## LOC100279926, Shepherd-like1 in Zea mays [A0A1D6GWE1]

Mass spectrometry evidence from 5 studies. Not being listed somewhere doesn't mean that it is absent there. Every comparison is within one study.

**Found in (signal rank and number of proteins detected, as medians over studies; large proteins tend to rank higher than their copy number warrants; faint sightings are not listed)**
root: no. 520 of 2200 (3 studies, 88 to 880)
root (Zea mays with Herbaspirillum seropedicae): no. 490 of 1000 (1 study)
leaf: no. 600 of 1500 (2 studies, 380 to 820)

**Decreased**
water stress vs well-watered, in leaves of drought-sensitive popcorn inbred line L61 (Zea mays var. everta): 2.1× (n=3)